Ankyrin repeat and MYND domain-containing protein 1 (Ankmy1), Mus musculus

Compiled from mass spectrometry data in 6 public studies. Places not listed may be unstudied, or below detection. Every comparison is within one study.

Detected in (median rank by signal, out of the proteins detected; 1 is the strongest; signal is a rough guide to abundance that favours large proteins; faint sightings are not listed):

* cortical GFP-negative cells [no. 2100 of 3200 (1 study)]
* round spermatids [no. 3000 of 6100 (2 studies, 2800 to 3200)]
* sperm [no. 2900 of 4600 (2 studies, 2900 to 3000)]
* testis [no. 5800 of 8400 (1 study)]

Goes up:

* round spermatids vs late diplotene spermatocytes, in sorted male germ cells from mouse testis: 1.6× (n=3)
* early pachytene vs zygotene spermatocytes, in sorted male germ cells from mouse testis: 2.7× (n=3)